## Cysteine peptidase C (CPC), putative (Tc00.1047053511827.100), Trypanosoma cruzi [Q4DQB0]

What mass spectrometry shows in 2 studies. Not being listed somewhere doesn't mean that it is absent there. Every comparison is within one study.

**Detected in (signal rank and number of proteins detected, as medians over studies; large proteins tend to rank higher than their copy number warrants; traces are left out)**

- epimastigotes: #1500 of 7500 (1 study)
- cultured cells: #1100 of 1900 (1 study)
- cultured cells: #1200 of 1900 (1 study)
- trypomastigotes: #1800 of 3400 (1 study)